## Homo sapiens FLAD1 FAD synthase (entries 1 to 286 of 572)

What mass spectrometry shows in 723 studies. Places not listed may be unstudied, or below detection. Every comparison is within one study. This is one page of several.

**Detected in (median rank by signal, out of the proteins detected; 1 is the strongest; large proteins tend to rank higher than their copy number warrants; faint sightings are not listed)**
- germinal vesicle oocytes — no. 690 of 6000 (1 study)
- NCI-H929 cells — no. 840 of 8500 (1 study)
- kidney organoids — no. 680 of 3500 (1 study)
- prostate tumor orthograft (Homo sapiens with Mus musculus) — no. 720 of 3000 (1 study)
- KM12SM cells — no. 1100 of 6700 (1 study)
- JJN-3 cells — no. 1400 of 8400 (1 study)
- 2-cell embryo — no. 1200 of 6100 (1 study)
- cultured cancer cells — no. 1400 of 8300 (1 study)
- organotypic epidermis — no. 1300 of 6700 (1 study)
- BT-474 cells — no. 1200 of 5800 (4 studies, 1100 to 1500)
- vertebra bone marrow — no. 1200 of 5400 (1 study)
- NB1 cells — no. 1500 of 8300 (2 studies, 1000 to 2000)
- HCCLM3 cells — no. 1300 of 5800 (1 study)
- D283 Med cells — no. 1700 of 9600 (1 study)
- KM12C cells — no. 1400 of 6800 (1 study)
- A2780 cells — no. 1400 of 6100 (4 studies, 1200 to 1900)
- KCNR cells — no. 1700 of 8700 (1 study)
- BE(2)-C cells — no. 1600 of 7400 (1 study)
- naive pluripotent stem cells — no. 1200 of 4300 (1 study)
- Mast97 cells — no. 1700 of 8700 (1 study)
- WaGa cells (Homo sapiens with Merkel cell polyomavirus) — no. 1200 of 4200 (1 study)
- MKL-1 cells (Homo sapiens with Merkel cell polyomavirus) — no. 1200 of 3900 (1 study)
- TT cells — no. 1800 of 8100 (1 study)
- MAST109 cells — no. 1800 of 8700 (1 study)
- RC-K8 cells — no. 1700 of 7800 (1 study)
- SeAx cells — no. 1200 of 3500 (1 study)
- oocytes — no. 880 of 1900 (1 study)
- LS180 cells — no. 2100 of 11000 (1 study)
- NCI-H1568 cells — no. 1700 of 7200 (1 study)
- Huh7 cells (Homo sapiens with Severe acute respiratory syndrome coronavirus 2) — no. 1800 of 7600 (1 study)
- BT-549 cells — no. 1700 of 7000 (3 studies, 1400 to 2400)
- 293T cells — no. 1800 of 7600 (1 study)
- OVCAR-3 cells — no. 1900 of 8700 (2 studies, 1500 to 2400)
- VCaP cells — no. 1700 of 6300 (2 studies, 1300 to 2100)
- Huh7 cells (Homo sapiens with SARS coronavirus) — no. 1700 of 6500 (1 study)
- 293T cells (Homo sapiens with Severe acute respiratory syndrome coronavirus 2) — no. 1800 of 7600 (1 study)
- cardiac organoids — no. 1700 of 6600 (1 study)
- low-grade serous ovarian cancer cells — no. 1200 of 3400 (1 study)
- blastocyst — no. 1600 of 5800 (1 study)
- SK-BR-3 cells — no. 1400 of 4400 (2 studies, 1300 to 1600)
- epithelial cells — no. 1200 of 2900 (1 study)
- Hs 578T cells — no. 1600 of 5500 (1 study)
- blood — no. 1300 of 3400 (1 study)
- KURAMOCHI cells — no. 1600 of 5100 (1 study)
- kidney — no. 1500 of 4500 (3 studies, 1400 to 3300)
- cancer cell lines — no. 1900 of 6900 (2 studies, 1600 to 2100)
- MCF10A cells — no. 1800 of 6800 (6 studies, 1600 to 2200)
- prostate cancer organoids — no. 1900 of 7100 (1 study)
- jejunal enterocytes — no. 1800 of 6200 (1 study)
- heart left ventricle — no. 1900 of 6800 (2 studies, 1800 to 2000)
- osteosarcoma cells — no. 1900 of 7100 (1 study)
- A673 cells — no. 1800 of 5900 (2 studies, 1300 to 2200)
- SK-N-BE(2) cells (Homo sapiens with Human alphaherpesvirus 3) — no. 1700 of 5600 (1 study)
- MDA-MB-468 cells — no. 1700 of 5600 (5 studies, 1500 to 2700)
- NCI-H23 cells — no. 1800 of 6100 (2 studies, 1300 to 2300)
- kidney tubulointerstitium — no. 1900 of 6800 (1 study)
- COR-L24 cells — no. 2100 of 8500 (1 study)
- PL-21 cells — no. 1800 of 5700 (1 study)
- coronary artery smooth muscle cells — no. 1500 of 3800 (1 study)
- endometrium — no. 1500 of 4000 (1 study)
- iPSC-derived endothelial cells — no. 1900 of 6700 (1 study)
- patient-derived tumoroids — no. 2000 of 6600 (1 study)
- lung — no. 2300 of 8800 (3 studies, 1900 to 4400)
- induced pluripotent stem cells — no. 2100 of 7700 (15 studies, middle half 1800 to 2700)
- NT2-D1 cells — no. 1700 of 4800 (1 study)
- bone marrow plasma cells — no. 1700 of 4900 (2 studies)
- breast tumor — no. 1700 of 4600 (5 studies, 1000 to 2600)
- SW1463 cells — no. 2300 of 8600 (1 study)
- gastric tumor tissue — no. 950 of 1500 (1 study)
- SH-SY5Y cells — no. 2100 of 7100 (15 studies, middle half 1800 to 2400)
- Ewing sarcoma xenograft tumors (Homo sapiens with Mus musculus) — no. 1800 of 5600 (1 study)
- NIH:OVCAR-3 cells — no. 1700 of 4900 (1 study)
- pancreatic cancer cell lines — no. 1500 of 3500 (1 study)
- SK-N-BE(2) cells — no. 2000 of 6600 (2 studies, 1600 to 2500)
- UPMD2 cells — no. 1400 of 3200 (1 study)
- skull bone marrow — no. 1700 of 4300 (1 study)
- RPMI-8226 cells — no. 2000 of 6200 (2 studies, 1700 to 2300)
- lymphoma cell lines — no. 2400 of 9100 (1 study)
- SK-N-BE(2)-C cells — no. 1700 of 4700 (1 study)
- RKO cells — no. 2100 of 6500 (6 studies, 1000 to 4400)
- KYSE-270 cells — no. 2300 of 8300 (1 study)
- sperm — no. 1700 of 4500 (6 studies, 410 to 2500)
- colorectal cancer organoids — no. 2100 of 6300 (2 studies, 1900 to 2200)
- pluripotent stem cells — no. 2000 of 5600 (1 study)
- pancreatic cancer cells — no. 2100 of 6300 (3 studies, 1800 to 2900)
- BT-20 cells — no. 2000 of 6000 (2 studies, 2000 to 2100)
- lung adenocarcinoma cells — no. 2200 of 7100 (2 studies, 1900 to 2500)
- iPSC-derived neurons — no. 2200 of 6900 (5 studies, 1700 to 3700)
- THP-1 cells — no. 2100 of 5900 (10 studies, middle half 1600 to 2500)
- lentoid bodies — no. 2500 of 8700 (1 study)
- MDA-MB-231-LM2 cells — no. 2000 of 5600 (1 study)
- cervical squamous cell carcinoma cells — no. 2100 of 6300 (1 study)
- QH cells — no. 1600 of 3500 (1 study)
- OECM-1 cells — no. 2200 of 6700 (1 study)
- jejunal enteroids — no. 2200 of 6700 (1 study)
- MOLM-13 cells — no. 2100 of 5800 (3 studies, 2100 to 3400)
- iPS cells — no. 1700 of 3800 (4 studies, 1200 to 1700)
- pelvis bone marrow — no. 2000 of 5500 (1 study)
- CHME3 cells — no. 1700 of 3800 (1 study)
- jejunal mucosa — no. 2200 of 6400 (1 study)
- SNU-C5 cells (Homo sapiens with Escherichia coli) — no. 2700 of 9100 (1 study)
- MM.1S cells — no. 2100 of 5600 (8 studies, middle half 1800 to 2500)
- 22Rv1 cells — no. 2100 of 5600 (6 studies, 1300 to 3000)
- stem cell-derived cerebral organoids — no. 2100 of 5600 (1 study)
- blood outgrowth endothelial cells — no. 2600 of 8300 (1 study)
- MCF7 and T47D cells — no. 2400 of 7400 (1 study)
- OV231 cells — no. 2400 of 7200 (1 study)
- Ewing sarcoma cells — no. 2400 of 7300 (1 study)
- T47D cells — no. 2100 of 5200 (6 studies, 1000 to 2500)
- skin organoid epidermis — no. 2400 of 7100 (1 study)
- LNCaP cells — no. 2200 of 6100 (6 studies, 1200 to 2900)
- OV81.2 cells — no. 2400 of 7200 (1 study)
- SKM-1 cells — no. 2200 of 6000 (1 study)
- SIG-M5 cells — no. 2200 of 5800 (1 study)
- NCI-H2030 cells — no. 2200 of 5600 (2 studies)
- SW620 cells — no. 2400 of 6800 (3 studies, 1500 to 3700)
- Ishikawa cells — no. 2400 of 6800 (1 study)
- OCI-Ly1 cells — no. 2600 of 7900 (1 study)
- A549 cells (Homo sapiens with Influenza A virus) — no. 2700 of 8600 (3 studies, 2200 to 3800)
- SW480 cells — no. 2600 of 7900 (5 studies, 2100 to 3000)
- endothelial colony forming cells — no. 2700 of 8300 (1 study)
- breast — no. 2200 of 5900 (1 study)
- PC-3 cells — no. 2400 of 6400 (9 studies, middle half 2200 to 3100)
- thoracic aorta — no. 2400 of 6800 (1 study)
- Merkel cell carcinoma xenograft tumor (Homo sapiens with Mus musculus) — no. 3100 of 11000 (1 study)
- MCF-7 cells — no. 2400 of 6500 (18 studies, middle half 2200 to 2700)
- bone marrow mesenchymal stem cells — no. 2200 of 5500 (2 studies, 1600 to 2800)
- OVSAHO cells — no. 2100 of 5000 (1 study)
- A549 cells (Homo sapiens with Simian adenovirus Y25 with Severe acute respiratory syndrome coronavirus 2) — no. 2400 of 6400 (1 study)
- SNU-C5 cells — no. 2700 of 8000 (1 study)
- SF188 cells — no. 1600 of 2800 (1 study)
- SNU-423 cells — no. 2400 of 6600 (1 study)
- DAOY cells — no. 2300 of 5900 (2 studies, 2100 to 2600)
- cultured adipocytes — no. 2400 of 6000 (1 study)
- myospheres — no. 1500 of 2500 (1 study)
- skeletal muscle — no. 2100 of 4900 (2 studies, 1500 to 2800)
- Huh7 cells (Homo sapiens with MERS coronavirus) — no. 2500 of 6900 (1 study)
- leukemic stem/progenitor cells — no. 2700 of 7800 (1 study)
- HaCaT cells — no. 2800 of 8400 (3 studies, 1800 to 4100)
- Hep3B2.1-7 cells — no. 2500 of 6600 (1 study)
- giant cell tumor of bone cells — no. 2600 of 7000 (1 study)
- HT-29 cells — no. 2800 of 8300 (4 studies, 1100 to 4400)
- thyroid gland — no. 1900 of 4000 (1 study)
- SaOS-2 cells — no. 2600 of 7000 (1 study)
- PeTa cells — no. 1900 of 3700 (1 study)
- mobilized peripheral blood CD34+ cells — no. 2800 of 8300 (1 study)
- lung tumor — no. 2300 of 5700 (4 studies, 1800 to 2600)
- SU.86.86 cells — no. 2700 of 7900 (1 study)
- LUHMES cells — no. 2100 of 4700 (2 studies, 1900 to 2300)
- melanoma — no. 2700 of 7400 (2 studies, 2400 to 2900)
- intestinal epithelial cell monolayers — no. 2300 of 5500 (1 study)
- H460 cells — no. 2100 of 4800 (2 studies, 1900 to 2400)
- Huh1 cells — no. 2400 of 5900 (2 studies, 2200 to 2500)
- HEK293T cells — no. 2500 of 6200 (27 studies, middle half 2100 to 2800)
- primary hepatocytes — no. 2300 of 5400 (2 studies, 2200 to 2300)
- skin tumor — no. 2500 of 6500 (1 study)
- AGS cells — no. 2300 of 5300 (3 studies, 1600 to 3100)
- colorectal tumor — no. 2600 of 7000 (2 studies, 2500 to 2800)
- UT-7 cells — no. 2400 of 5900 (1 study)
- OPM-2 cells — no. 2800 of 8100 (1 study)
- induced neurons — no. 2800 of 7600 (3 studies, 2000 to 3400)
- right ventricle myocardium — no. 1600 of 2600 (1 study)
- KMS-34 cells — no. 2200 of 4700 (1 study)
- GP2d cells — no. 2500 of 6200 (1 study)
- HEK293T cells (Homo sapiens with Severe acute respiratory syndrome coronavirus 2) — no. 2300 of 5200 (1 study)
- HAP1 cells — no. 2700 of 7100 (11 studies, middle half 2300 to 3000)
- H1975 cells — no. 1800 of 3000 (1 study)
- SK-MEL-239 cells — no. 2200 of 4700 (1 study)
- B cells — no. 2200 of 4900 (2 studies, 1500 to 3000)
- IGROV1 cells — no. 2300 of 5200 (1 study)
- LS1034 cells — no. 2900 of 7900 (1 study)
- mammary epithelial and breast cancer cell lines — no. 2100 of 4300 (1 study)
- Huh7 cells — no. 2800 of 7500 (8 studies, middle half 2300 to 3300)
- U1 cells (Homo sapiens with Human immunodeficiency virus 1) — no. 2600 of 6400 (1 study)
- H4 neuroglioma cells — no. 1900 of 3500 (1 study)
- Ramos cells — no. 2600 of 6600 (3 studies, 1900 to 2900)
- limbal epithelial stem cells — no. 2100 of 4100 (1 study)
- Calu-3 cells (Homo sapiens with Severe acute respiratory syndrome coronavirus 2) — no. 2800 of 7400 (4 studies, 2800 to 2900)
- cardiac endothelial cells — no. 3000 of 8400 (1 study)
- iPSC-derived cardiac cells — no. 2700 of 6800 (1 study)
- urothelial cells (Homo sapiens with BK polyomavirus) — no. 2800 of 7500 (1 study)
- SK-N-SH cells (Homo sapiens with Severe acute respiratory syndrome coronavirus 2) — no. 2200 of 4600 (1 study)
- HL-60 cells — no. 2400 of 5500 (4 studies, 1900 to 3500)
- iPSC-derived microglia — no. 2700 of 6700 (2 studies, 2400 to 3000)
- differentiated neurons — no. 1900 of 3200 (1 study)
- OE33 cells — no. 2200 of 4600 (2 studies, 2200 to 2300)
- 92-1 cells — no. 1800 of 2900 (1 study)
- GSC456 glioblastoma stem cells — no. 2800 of 7000 (1 study)
- HUVEC — no. 2900 of 7500 (4 studies, 2300 to 3600)
- renal proximal tubular epithelial cells (Homo sapiens with BK polyomavirus) — no. 2900 of 7500 (1 study)
- Calu-3 cells — no. 2900 of 7400 (2 studies, 2800 to 3000)
- ovarian tumor — no. 2900 of 7300 (3 studies, 2000 to 3000)
- NCI-H660 cells — no. 3200 of 9500 (1 study)
- Panc 10.05 cells — no. 2500 of 5500 (1 study)
- BJ fibroblasts — no. 1700 of 2500 (1 study)
- MIA PaCa-2 cells — no. 2600 of 6100 (8 studies, middle half 2400 to 2700)
- glioma stem cells — no. 2800 of 7000 (3 studies, 2400 to 6000)
- hepatocytes — no. 2200 of 4500 (5 studies, 1900 to 2800)
- DLD-1 cells — no. 3000 of 7800 (4 studies, 2500 to 3300)
- astrocytes — no. 2500 of 5600 (1 study)
- urothelial cells — no. 2900 of 7500 (1 study)
- A549 cells — no. 2800 of 6900 (21 studies, middle half 2500 to 3200)
- PSN1 cells — no. 3200 of 8900 (1 study)
- AMO-1 cells — no. 2500 of 5300 (1 study)
- bronchial epithelial cells (Homo sapiens with Severe acute respiratory syndrome-related coronavirus) — no. 2500 of 5400 (1 study)
- colorectal adenoma — no. 2700 of 6300 (2 studies, 2100 to 3300)
- U2OS cells — no. 2800 of 6600 (12 studies, middle half 2500 to 3400)
- glioblastoma cells — no. 2900 of 7200 (3 studies, 2300 to 3700)
- Huh7 xenograft tumor (Homo sapiens with Mus musculus) — no. 2300 of 4400 (1 study)
- AsPC-1 cells — no. 2500 of 5300 (2 studies, 2300 to 2800)
- 1321N1 cells — no. 3600 of 11000 (1 study)
- lung endothelial cells — no. 3200 of 8500 (1 study)
- bronchial epithelial cells — no. 2500 of 5500 (1 study)
- medulloblastoma — no. 3000 of 7700 (2 studies, 2700 to 3300)
- OCI-AML5 cells — no. 2600 of 5900 (1 study)
- HEK293 cells — no. 2900 of 7100 (30 studies, middle half 2100 to 3600)
- astrocytes (Homo sapiens with Severe acute respiratory syndrome coronavirus 2) — no. 2600 of 5600 (1 study)
- bladder cancer cell lines — no. 2400 of 4900 (1 study)
- SCaBER cells — no. 2500 of 5400 (1 study)
- astrocytes (Homo sapiens with Human immunodeficiency virus 1 with Severe acute respiratory syndrome coronavirus 2) — no. 2600 of 5600 (1 study)
- CD4+CCR6+ T cells — no. 2500 of 5000 (1 study)
- neural progenitor cells — no. 2800 of 6500 (4 studies, 1200 to 3800)
- left ventricle myocardium — no. 1800 of 2700 (1 study)
- SiHa cells (Homo sapiens with Human papillomavirus type 16) — no. 2200 of 3900 (1 study)
- K562 cells — no. 2700 of 6200 (20 studies, middle half 2000 to 3000)
- renal proximal tubular epithelial cells — no. 3000 of 7500 (1 study)
- iPSC-derived cardiomyocytes — no. 2800 of 6200 (5 studies, 1800 to 3500)
- KG-1 cells — no. 2700 of 6000 (1 study)
- kidney endothelial cells — no. 3300 of 8500 (1 study)
- AML blasts — no. 2700 of 5800 (2 studies, 2400 to 2900)
- liver — no. 2500 of 4800 (14 studies, middle half 2300 to 2700)
- N/TERT-1 keratinocytes — no. 2900 of 6900 (1 study)
- ovarian carcinoma — no. 2400 of 4400 (1 study)
- T-REx-293 cells — no. 3000 of 7100 (2 studies, 2400 to 3600)
- HMy2.C1R cells — no. 3100 of 7700 (1 study)
- MM6 cells — no. 2700 of 5900 (1 study)
- gastric cancer cell lines — no. 3100 of 7500 (1 study)
- Caco-2 cells (Homo sapiens with Severe acute respiratory syndrome coronavirus 2) — no. 3100 of 7400 (1 study)
- LM3 cells — no. 2600 of 5300 (1 study)
- pericytes — no. 2900 of 6500 (1 study)
- Panc-1 cells — no. 2900 of 6600 (5 studies, 2000 to 3500)
- colon goblet cells — no. 3000 of 6800 (1 study)
- colon — no. 2700 of 5600 (2 studies, 2300 to 3100)
- SK-MEL-2 cells — no. 2900 of 6600 (1 study)
- liver endothelial cells — no. 3300 of 8400 (1 study)
- LP-1 cells — no. 3300 of 8100 (1 study)
- colon organoids — no. 2700 of 5400 (2 studies, 2300 to 3000)
- cerebral organoids — no. 3000 of 6800 (5 studies, 2100 to 4300)
- placenta barrier model — no. 3000 of 7000 (1 study)
- left atrium — no. 2600 of 5300 (1 study)
- iPSC-derived dopaminergic neurons — no. 3400 of 8800 (1 study)
- Jurkat cells — no. 3100 of 7500 (7 studies, 2500 to 4400)
- ES-2 cells — no. 2500 of 4800 (1 study)
- A-498 cells — no. 3100 of 7400 (1 study)
- pancreas — no. 2900 of 6200 (3 studies, 620 to 3200)
- SD-1 cells — no. 2800 of 5700 (1 study)
- bronchial epithelial cells (Homo sapiens with Severe acute respiratory syndrome coronavirus 2) — no. 2700 of 5400 (1 study)
- HPAC cells — no. 2900 of 6100 (1 study)
- PLB-985 cells — no. 2800 of 5900 (1 study)
- CD4+ CAR-T cells — no. 2600 of 5100 (1 study)
- MDA-MB-415 cells — no. 2300 of 4000 (1 study)
- NALM-6 cells — no. 3300 of 8100 (1 study)
- 2102Ep cells — no. 2100 of 3200 (1 study)
- brain endothelial cells — no. 3400 of 8500 (1 study)
- proximal tubular epithelial cells — no. 2900 of 6400 (1 study)
- A549 cells (Homo sapiens with Influenza B virus) — no. 2700 of 5300 (1 study)
- medulloblastoma tumor — no. 3400 of 8300 (1 study)
- kidney cortex — no. 2900 of 6200 (1 study)
- iPSC-derived cardiomyocyte differentiation culture — no. 2500 of 4400 (1 study)
- H9 embryonic stem cells — no. 2500 of 4600 (1 study)
- RS4;11 cells — no. 2800 of 5800 (1 study)
- THP-1 macrophages — no. 2800 of 5600 (4 studies, 1800 to 4100)
- iPSC-derived neuronal cells — no. 3300 of 7600 (1 study)
- SK-MEL-28 cells — no. 3900 of 11000 (1 study)
- head and neck squamous cell carcinoma tumor — no. 3600 of 9200 (1 study)
- cortical organoids — no. 2800 of 5500 (2 studies, 2500 to 3000)
- osteoblasts — no. 3200 of 7100 (1 study)
- LM2 cells — no. 3200 of 7400 (1 study)
- prostate cancer cells — no. 3400 of 8400 (2 studies, 2500 to 4300)
- H1792 cells — no. 2000 of 2900 (1 study)
- IMR-32 cells — no. 2100 of 3200 (1 study)
- NCI-H1975 cells — no. 2800 of 5500 (2 studies, 2000 to 3600)
- iPSC-derived astrocytes — no. 3100 of 6800 (4 studies, 1700 to 4800)
- conventional CD4+ T cells — no. 2100 of 3000 (1 study)
- U-87 MG cells — no. 3400 of 7900 (2 studies, 3000 to 3700)
- skin — no. 2600 of 4700 (3 studies, 2400 to 3800)